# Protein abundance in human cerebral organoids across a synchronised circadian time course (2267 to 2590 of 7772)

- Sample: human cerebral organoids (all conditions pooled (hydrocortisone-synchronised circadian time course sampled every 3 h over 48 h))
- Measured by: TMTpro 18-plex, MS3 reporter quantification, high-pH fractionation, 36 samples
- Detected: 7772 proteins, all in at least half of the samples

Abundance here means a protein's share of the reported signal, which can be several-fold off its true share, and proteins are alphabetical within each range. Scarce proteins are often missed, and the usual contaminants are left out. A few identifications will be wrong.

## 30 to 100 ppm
AAAS (Aladin) [Q9NRG9]; ACAA1 (3-ketoacyl-CoA thiolase, peroxisomal) [P09110]; ACAN (Aggrecan core protein) [P16112]; ACBD5 (Acyl-CoA-binding domain-containing protein 5) [Q5T8D3]; ACSL1 (Long-chain-fatty-acid--CoA ligase 1) [P33121]; ACSS2 (Acetyl-coenzyme A synthetase, cytoplasmic) [Q9NR19]; ADI1 (Acireductone dioxygenase) [Q9BV57]; AGO1 (Protein argonaute-1) [Q9UL18]; AGO2 (Protein argonaute-2) [Q9UKV8]; AKAP8 (A-kinase anchor protein 8) [O43823]; ALDH16A1 (Aldehyde dehydrogenase family 16 member A1) [Q8IZ83]; AMER2 (APC membrane recruitment protein 2) [Q8N7J2]; ANKHD1 (Ankyrin repeat and KH domain-containing protein 1) [Q8IWZ3]; ANKRD50 (Ankyrin repeat domain-containing protein 50) [Q9ULJ7]; APPL2 (DCC-interacting protein 13-beta) [Q8NEU8]; ARHGAP21 (Rho GTPase-activating protein 21) [Q5T5U3]; ARHGAP5 (Rho GTPase-activating protein 5) [Q13017]; ARHGEF2 (Rho guanine nucleotide exchange factor 2) [Q92974]; ARID2 (AT-rich interactive domain-containing protein 2) [Q68CP9]; ARIH1 (E3 ubiquitin-protein ligase ARIH1) [Q9Y4X5]; ARMC1 (Armadillo repeat-containing protein 1) [Q9NVT9]; ARMCX3 (Armadillo repeat-containing X-linked protein 3) [Q9UH62]; ATCAY (Caytaxin) [Q86WG3]; ATG3 (Ubiquitin-like-conjugating enzyme ATG3) [Q9NT62]; ATG4B (Cysteine protease ATG4B) [Q9Y4P1]; ATP1B2 (Sodium/potassium-transporting ATPase subunit beta-2) [P14415]; ATP5PF (ATP synthase peripheral stalk subunit F6, mitochondrial) [P18859]; AUH (Methylglutaconyl-CoA hydratase, mitochondrial) [Q13825]; B3GAT3 (Galactosylgalactosylxylosylprotein 3-beta-glucuronosyltransferase 3) [O94766].
BAG5 (BAG family molecular chaperone regulator 5) [Q9UL15]; BAIAP2 (BAR/IMD domain-containing adapter protein 2) [Q9UQB8]; BORCS7 (BLOC-1-related complex subunit 7) [Q96B45]; BPGM (Bisphosphoglycerate mutase) [P07738]; BZW2 (eIF5-mimic protein 1) [Q9Y6E2]; CADM2 (Cell adhesion molecule 2) [Q8N3J6]; CAMK2B (Calcium/calmodulin-dependent protein kinase type II subunit beta) [Q13554]; CASP6 (Caspase-6) [P55212]; CBS (Cystathionine beta-synthase) [P35520]; CCDC50 (Coiled-coil domain-containing protein 50) [Q8IVM0]; CD9 (CD9 antigen) [P21926]; CDC73 (Parafibromin) [Q6P1J9]; CERS6 (Ceramide synthase 6) [Q6ZMG9]; CHCHD6 (MICOS complex subunit MIC25) [Q9BRQ6]; CHD2 (Chromodomain-helicase-DNA-binding protein 2) [O14647]; CLPB (Mitochondrial disaggregase) [Q9H078]; CLSTN1 (Calsyntenin-1) [O94985]; CNPY2 (Protein canopy homolog 2) [Q9Y2B0]; CNTFR (Ciliary neurotrophic factor receptor subunit alpha) [P26992]; COASY (Bifunctional coenzyme A synthase) [Q13057]; COG3 (Conserved oligomeric Golgi complex subunit 3) [Q96JB2]; COG4 (Conserved oligomeric Golgi complex subunit 4) [Q9H9E3]; COL1A1 (Collagen alpha-1(I) chain) [P02452]; COMMD3 (COMM domain-containing protein 3) [Q9UBI1]; COX7A2 (Cytochrome c oxidase subunit 7A2, mitochondrial) [P14406]; CRNKL1 (Crooked neck-like protein 1) [Q9BZJ0]; CRTAP (Cartilage-associated protein) [O75718]; CSRP2 (Cysteine and glycine-rich protein 2) [Q16527]; CSTF3 (Cleavage stimulation factor subunit 3) [Q12996].
CTCF (Transcriptional repressor CTCF) [P49711]; CTSA (Lysosomal protective protein) [P10619]; CYB5R1 (NADH-cytochrome b5 reductase 1) [Q9UHQ9]; DAAM1 (Disheveled-associated activator of morphogenesis 1) [Q9Y4D1]; DDX10 (Probable ATP-dependent RNA helicase DDX10) [Q13206]; DENND10/DENND10P1 (DENN domain-containing protein 10) [Q8TCE6]; DENR (Density-regulated protein) [O43583]; DERA (Deoxyribose-phosphate aldolase) [Q9Y315]; DHPS (Deoxyhypusine synthase) [P49366]; DNAAF10 (Dynein axonemal assembly factor 10) [Q96MX6]; DNM3 (Dynamin-3) [Q9UQ16]; DNPEP (Aspartyl aminopeptidase) [Q9ULA0]; DNTTIP2 (Deoxynucleotidyltransferase terminal-interacting protein 2) [Q5QJE6]; DYNLT1 (Dynein light chain Tctex-type 1) [P63172]; ECHDC1 (Ethylmalonyl-CoA decarboxylase) [Q9NTX5]; EHBP1 (EH domain-binding protein 1) [Q8NDI1]; EIF4G3 (Eukaryotic translation initiation factor 4 gamma 3) [O43432]; EMC7 (Endoplasmic reticulum membrane protein complex subunit 7) [Q9NPA0]; EMC8 (ER membrane protein complex subunit 8) [O43402]; EPB41L5 (Band 4.1-like protein 5) [Q9HCM4]; EPN1 (Epsin-1) [Q9Y6I3]; EVL (Ena/VASP-like protein) [Q9UI08]; FAM136A (Protein FAM136A) [Q96C01]; FAM177A1 (Protein FAM177A1) [Q8N128]; FAM91A1 (Protein FAM91A1) [Q658Y4]; FAM98A (Protein FAM98A) [Q8NCA5]; FBN2 (Fibrillin-2) [P35556]; FBXO2 (F-box only protein 2) [Q9UK22]; FBXW9 (F-box/WD repeat-containing protein 9) [Q5XUX1].
FGD4 (FYVE, RhoGEF and PH domain-containing protein 4) [Q96M96]; FIBP (Acidic fibroblast growth factor intracellular-binding protein) [O43427]; FKBP2 (Peptidyl-prolyl cis-trans isomerase FKBP2) [P26885]; FMOD (Fibromodulin) [Q06828]; FNDC3A (Fibronectin type-III domain-containing protein 3A) [Q9Y2H6]; FTH1 (Ferritin heavy chain) [P02794]; FTSJ3 (pre-rRNA 2'-O-ribose RNA methyltransferase FTSJ3) [Q8IY81]; FYTTD1 (UAP56-interacting factor) [Q96QD9]; GAK (Cyclin-G-associated kinase) [O14976]; GALE (UDP-glucose 4-epimerase) [Q14376]; GALNS (N-acetylgalactosamine-6-sulfatase) [P34059]; GATM (Glycine amidinotransferase, mitochondrial) [P50440]; GBA1 (Lysosomal acid glucosylceramidase) [P04062]; GBF1 (Golgi-specific brefeldin A-resistance guanine nucleotide exchange factor 1) [Q92538]; GFUS (GDP-L-fucose synthase) [Q13630]; GGPS1 (Geranylgeranyl pyrophosphate synthase) [O95749]; GHITM (Growth hormone-inducible transmembrane protein) [Q9H3K2]; GIT1 (ARF GTPase-activating protein GIT1) [Q9Y2X7]; GLUL (Glutamine synthetase) [P15104]; GNAZ (Guanine nucleotide-binding protein G(z) subunit alpha) [P19086]; GPD1L (Glycerol-3-phosphate dehydrogenase 1-like protein) [Q8N335]; GRK2 (Beta-adrenergic receptor kinase 1) [P25098]; GRSF1 (G-rich sequence factor 1) [Q12849]; H3-3A/H3-5 (Histone H3.3) [P84243]; H6PD (GDH/6PGL endoplasmic bifunctional protein) [O95479]; HDHD2 (Haloacid dehalogenase-like hydrolase domain-containing protein 2) [Q9H0R4]; HEBP1 (Heme-binding protein 1) [Q9NRV9]; HIBCH (3-hydroxyisobutyryl-CoA hydrolase, mitochondrial) [Q6NVY1]; HMBS (Porphobilinogen deaminase) [P08397].
HOMER3 (Homer protein homolog 3) [Q9NSC5]; HSPA6 (Heat shock 70 kDa protein 6) [P17066]; IBA57 (Iron-sulfur cluster assembly factor IBA57, mitochondrial) [Q5T440]; ILKAP (Integrin-linked kinase-associated serine/threonine phosphatase 2C) [Q9H0C8]; INPP4A (Inositol polyphosphate-4-phosphatase type I A) [Q96PE3]; ITPA (Inosine triphosphate pyrophosphatase) [Q9BY32]; ITSN1 (Intersectin-1) [Q15811]; KDM3A (Lysine-specific demethylase 3A) [Q9Y4C1]; KIF5A (Kinesin heavy chain isoform 5A) [Q12840]; KPNA1 (Importin subunit alpha-5) [P52294]; KPNA2 (Importin subunit alpha-1) [P52292]; LAMTOR5 (Ragulator complex protein LAMTOR5) [O43504]; LBR (Delta(14)-sterol reductase LBR) [Q14739]; LEMD3 (Inner nuclear membrane protein Man1) [Q9Y2U8]; LIN7A (Protein lin-7 homolog A) [O14910]; LIN7C (Protein lin-7 homolog C) [Q9NUP9]; LRATD2 (Protein LRATD2) [Q96KN1]; LRRC4B (Leucine-rich repeat-containing protein 4B) [Q9NT99]; LRSAM1 (E3 ubiquitin-protein ligase LRSAM1) [Q6UWE0]; LSM12 (Protein LSM12) [Q3MHD2]; LTV1 (Protein LTV1 homolog) [Q96GA3]; MAD1L1 (Mitotic spindle assembly checkpoint protein MAD1) [Q9Y6D9]; MAP4K4 (Mitogen-activated protein kinase kinase kinase kinase 4) [O95819]; MAPK14 (Mitogen-activated protein kinase 14) [Q16539]; MAPK8 (Mitogen-activated protein kinase 8) [P45983]; MAPK8IP3 (C-Jun-amino-terminal kinase-interacting protein 3) [Q9UPT6]; MAT2B (Methionine adenosyltransferase 2 subunit beta) [Q9NZL9]; MATN3 (Matrilin-3) [O15232]; MCU (Calcium uniporter protein, mitochondrial) [Q8NE86].
MED22 (Mediator of RNA polymerase II transcription subunit 22) [Q15528]; MEGF10 (Multiple epidermal growth factor-like domains protein 10) [Q96KG7]; MESD (LRP chaperone MESD) [Q14696]; MIX23 (Protein MIX23) [Q4VC31]; MOCS3 (Adenylyltransferase and sulfurtransferase MOCS3) [O95396]; MPRIP (Myosin phosphatase Rho-interacting protein) [Q6WCQ1]; MPZL1 (Myelin protein zero-like protein 1) [O95297]; MRC2 (C-type mannose receptor 2) [Q9UBG0]; MRE11 (Double-strand break repair protein MRE11) [P49959]; MRPL39 (Large ribosomal subunit protein mL39) [Q9NYK5]; MT-ATP8 (ATP synthase F(0) complex subunit 8) [P03928]; MTARC2 (Mitochondrial amidoxime reducing component 2) [Q969Z3]; MTHFD1L (Monofunctional C1-tetrahydrofolate synthase, mitochondrial) [Q6UB35]; MTR (Methionine synthase) [Q99707]; MYBBP1A (Myb-binding protein 1A) [Q9BQG0]; MYH14 (Myosin-14) [Q7Z406]; NAP1L5 (Nucleosome assembly protein 1-like 5) [Q96NT1]; NCAN (Neurocan core protein) [O14594]; NDUFA10 (NADH dehydrogenase [ubiquinone] 1 alpha subcomplex subunit 10, mitochondrial) [O95299]; NDUFA11 (NADH dehydrogenase [ubiquinone] 1 alpha subcomplex subunit 11) [Q86Y39]; NDUFA13 (NADH dehydrogenase [ubiquinone] 1 alpha subcomplex subunit 13) [Q9P0J0]; NDUFB9 (NADH dehydrogenase [ubiquinone] 1 beta subcomplex subunit 9) [Q9Y6M9]; NDUFS6 (NADH dehydrogenase [ubiquinone] iron-sulfur protein 6, mitochondrial) [O75380]; NELFB (Negative elongation factor B) [Q8WX92]; NELFCD (Negative elongation factor C/D) [Q8IXH7]; NEO1 (Neogenin) [Q92859]; NF2 (Merlin) [P35240]; NME3 (Nucleoside diphosphate kinase 3) [Q13232]; NOL9 (Polynucleotide 5'-hydroxyl-kinase NOL9) [Q5SY16].
NRDC (Nardilysin) [O43847]; NRP2 (Neuropilin-2) [O60462]; NSD2 (Histone-lysine N-methyltransferase NSD2) [O96028]; NUP37 (Nucleoporin Nup37) [Q8NFH4]; NUP54 (Nucleoporin p54) [Q7Z3B4]; NUP85 (Nuclear pore complex protein Nup85) [Q9BW27]; NUP88 (Nuclear pore complex protein Nup88) [Q99567]; OSBPL1A (Oxysterol-binding protein-related protein 1) [Q9BXW6]; PBXIP1 (Pre-B-cell leukemia transcription factor-interacting protein 1) [Q96AQ6]; PCID2 (PCI domain-containing protein 2) [Q5JVF3]; PDE6D (Retinal rod rhodopsin-sensitive cGMP 3',5'-cyclic phosphodiesterase subunit delta) [O43924]; PDLIM4 (PDZ and LIM domain protein 4) [P50479]; PDXK (Pyridoxal kinase) [O00764]; PFKFB2 (6-phosphofructo-2-kinase/fructose-2,6-bisphosphatase 2) [O60825]; PGAP1 (GPI inositol-deacylase) [Q75T13]; PHF20L1 (PHD finger protein 20-like protein 1) [A8MW92]; PIK3C3 (Phosphatidylinositol 3-kinase catalytic subunit type 3) [Q8NEB9]; PLCB1 (1-phosphatidylinositol 4,5-bisphosphate phosphodiesterase beta-1) [Q9NQ66]; PLCD1 (1-phosphatidylinositol 4,5-bisphosphate phosphodiesterase delta-1) [P51178]; PLCL2 (Inactive phospholipase C-like protein 2) [Q9UPR0]; PLEKHA5 (Pleckstrin homology domain-containing family A member 5) [Q9HAU0]; PLIN2 (Perilipin-2) [Q99541]; PML (Protein PML) [P29590]; POFUT2 (GDP-fucose protein O-fucosyltransferase 2) [Q9Y2G5]; POSTN (Periostin) [Q15063]; PPFIA2 (Liprin-alpha-2) [O75334]; PPIP5K2 (Inositol hexakisphosphate and diphosphoinositol-pentakisphosphate kinase 2) [O43314]; PPM1A (Protein phosphatase 1A) [P35813]; PPP1CA (Serine/threonine-protein phosphatase PP1-alpha catalytic subunit) [P62136].
PRAF2 (PRA1 family protein 2) [O60831]; PRCC (Proline-rich protein PRCC) [Q92733]; PRRC2A (Protein PRRC2A) [P48634]; PSMF1 (Proteasome inhibitor PI31 subunit) [Q92530]; PSPH (Phosphoserine phosphatase) [P78330]; PTPRS (Receptor-type tyrosine-protein phosphatase S) [Q13332]; RAB22A (Ras-related protein Rab-22A) [Q9UL26]; RAB8A (Ras-related protein Rab-8A) [P61006]; RABGGTA (Geranylgeranyl transferase type-2 subunit alpha) [Q92696]; RABL3 (Rab-like protein 3) [Q5HYI8]; RABL6 (Rab-like protein 6) [Q3YEC7]; RAD23A (UV excision repair protein RAD23 homolog A) [P54725]; RALGAPB (Ral GTPase-activating protein subunit beta) [Q86X10]; RANBP3 (Ran-binding protein 3) [Q9H6Z4]; RANBP6 (Ran-binding protein 6) [O60518]; RAVER1 (Ribonucleoprotein PTB-binding 1) [Q8IY67]; RBM12B (RNA-binding protein 12B) [Q8IXT5]; RBM15 (RNA-binding protein 15) [Q96T37]; RBM15B (Putative RNA-binding protein 15B) [Q8NDT2]; RBM17 (Splicing factor 45) [Q96I25]; RELA (Transcription factor p65) [Q04206]; RFC1 (Replication factor C subunit 1) [P35251]; RFK (Riboflavin kinase) [Q969G6]; RHOC (Rho-related GTP-binding protein RhoC) [P08134]; RHOT1 (Mitochondrial Rho GTPase 1) [Q8IXI2]; RIOX1 (Ribosomal oxygenase 1) [Q9H6W3]; RMDN3 (Regulator of microtubule dynamics protein 3) [Q96TC7]; RPAP3 (RNA polymerase II-associated protein 3) [Q9H6T3]; RPE (Ribulose-phosphate 3-epimerase) [Q96AT9].
RPL26 (Large ribosomal subunit protein uL24) [P61254]; RRAGB (Ras-related GTP-binding protein B) [Q5VZM2]; RRAGC (Ras-related GTP-binding protein C) [Q9HB90]; RRP12 (RRP12-like protein) [Q5JTH9]; RTF1 (RNA polymerase-associated protein RTF1 homolog) [Q92541]; RUSF1 (RUS family member 1) [Q96GQ5]; SACS (Sacsin) [Q9NZJ4]; SAMM50 (Sorting and assembly machinery component 50 homolog) [Q9Y512]; SARS2 (Serine--tRNA ligase, mitochondrial) [Q9NP81]; SBF2 (Myotubularin-related protein 13) [Q86WG5]; SCPEP1 (Retinoid-inducible serine carboxypeptidase) [Q9HB40]; SDF4 (45 kDa calcium-binding protein) [Q9BRK5]; SEC11A (Signal peptidase complex catalytic subunit SEC11A) [P67812]; SELENOF (Selenoprotein F) [O60613]; SERBP1 (SERPINE1 mRNA-binding protein 1) [Q8NC51]; SERPINB9 (Serpin B9) [P50453]; SF3B4 (Splicing factor 3B subunit 4) [Q15427]; SF3B6 (Splicing factor 3B subunit 6) [Q9Y3B4]; SFRP1 (Secreted frizzled-related protein 1) [Q8N474]; SHMT1 (Serine hydroxymethyltransferase, cytosolic) [P34896]; SIN3A (Paired amphipathic helix protein Sin3a) [Q96ST3]; SIRT5 (NAD-dependent protein deacylase sirtuin-5, mitochondrial) [Q9NXA8]; SLC5A6 (Sodium-dependent multivitamin transporter) [Q9Y289]; SLTM (SAFB-like transcription modulator) [Q9NWH9]; SMAD2 (Mothers against decapentaplegic homolog 2) [Q15796]; SMAP (Small acidic protein) [O00193]; SMARCD1 (SWI/SNF-related matrix-associated actin-dependent regulator of chromatin subfamily D member 1) [Q96GM5]; SMARCE1 (SWI/SNF-related matrix-associated actin-dependent regulator of chromatin subfamily E member 1) [Q969G3]; SMG1 (Serine/threonine-protein kinase SMG1) [Q96Q15].
SMN1 (Survival motor neuron protein) [Q16637]; SNRNP40 (U5 small nuclear ribonucleoprotein 40 kDa protein) [Q96DI7]; SNRPD1 (Small nuclear ribonucleoprotein Sm D1) [P62314]; SNRPD3 (Small nuclear ribonucleoprotein Sm D3) [P62318]; SNX4 (Sorting nexin-4) [O95219]; SPG7 (Mitochondrial inner membrane m-AAA protease component paraplegin) [Q9UQ90]; SRRM2 (Serine/arginine repetitive matrix protein 2) [Q9UQ35]; STX5 (Syntaxin-5) [Q13190]; SULT1A1/SULT1A4/SULT1A3/… (Sulfotransferase 1A1) [P50225]; SVIL (Supervillin) [O95425]; SYAP1 (Synapse-associated protein 1) [Q96A49]; TANC2 (Protein TANC2) [Q9HCD6]; TENM4 (Teneurin-4) [Q6N022]; THOC1 (THO complex subunit 1) [Q96FV9]; THOC5 (THO complex subunit 5) [Q13769]; THRAP3 (Thyroid hormone receptor-associated protein 3) [Q9Y2W1]; TIMM50 (Mitochondrial import inner membrane translocase subunit TIM50) [Q3ZCQ8]; TIMM9 (Mitochondrial import inner membrane translocase subunit Tim9) [Q9Y5J7]; TMCO1 (Calcium load-activated calcium channel) [Q9UM00]; TMEM109 (Voltage-gated monoatomic cation channel TMEM109) [Q9BVC6]; TMEM214 (Transmembrane protein 214) [Q6NUQ4]; TMX3 (Protein disulfide-isomerase TMX3) [Q96JJ7]; TOMM34 (Mitochondrial import receptor subunit TOM34) [Q15785]; TPMT (Thiopurine S-methyltransferase) [P51580]; TRAPPC11 (Trafficking protein particle complex subunit 11) [Q7Z392]; TRAPPC8 (Trafficking protein particle complex subunit 8) [Q9Y2L5]; TRIM25 (E3 ubiquitin/ISG15 ligase TRIM25) [Q14258]; TRIM36 (E3 ubiquitin-protein ligase TRIM36) [Q9NQ86]; TRIOBP (TRIO and F-actin-binding protein) [Q9H2D6].
TSFM (Elongation factor Ts, mitochondrial) [P43897]; TTC5 (Tetratricopeptide repeat protein 5) [Q8N0Z6]; TTYH1 (Protein tweety homolog 1) [Q9H313]; TUBG1/TUBG2 (Tubulin gamma-1 chain) [P23258]; TWF2 (Twinfilin-2) [Q6IBS0]; TXLNG (Gamma-taxilin) [Q9NUQ3]; UAP1 (UDP-N-acetylhexosamine pyrophosphorylase) [Q16222]; UBE2Z (Ubiquitin-conjugating enzyme E2 Z) [Q9H832]; UBE4A (Ubiquitin conjugation factor E4 A) [Q14139]; UBFD1 (Ubiquitin domain-containing protein UBFD1) [O14562]; UBXN1 (UBX domain-containing protein 1) [Q04323]; UFC1 (Ubiquitin-fold modifier-conjugating enzyme 1) [Q9Y3C8]; USP24 (Ubiquitin carboxyl-terminal hydrolase 24) [Q9UPU5]; USP48 (Ubiquitin carboxyl-terminal hydrolase 48) [Q86UV5]; VARS2 (Valine--tRNA ligase, mitochondrial) [Q5ST30]; VPS18 (Vacuolar protein sorting-associated protein 18 homolog) [Q9P253]; VPS26C (Vacuolar protein sorting-associated protein 26C) [O14972]; VPS28 (Vacuolar protein sorting-associated protein 28 homolog) [Q9UK41]; VPS4B (Vacuolar protein sorting-associated protein 4B) [O75351]; VPS50 (Syndetin) [Q96JG6]; VPS53 (Vacuolar protein sorting-associated protein 53 homolog) [Q5VIR6]; VPS8 (Vacuolar protein sorting-associated protein 8 homolog) [Q8N3P4]; VWA5A (von Willebrand factor A domain-containing protein 5A) [O00534]; WASHC2A (WASH complex subunit 2A) [Q641Q2]; WASHC4 (WASH complex subunit 4) [Q2M389]; WASHC5 (WASH complex subunit 5) [Q12768]; WLS (Protein wntless homolog) [Q5T9L3]; WTAP (Pre-mRNA-splicing regulator WTAP) [Q15007]; XAB2 (Pre-mRNA-splicing factor SYF1) [Q9HCS7].
XRCC1 (DNA repair protein XRCC1) [P18887]; XRN2 (5'-3' exoribonuclease 2) [Q9H0D6]; ZFYVE1 (Zinc finger FYVE domain-containing protein 1) [Q9HBF4]; ZNF326 (DBIRD complex subunit ZNF326) [Q5BKZ1]; ZW10 (Centromere/kinetochore protein zw10 homolog) [O43264].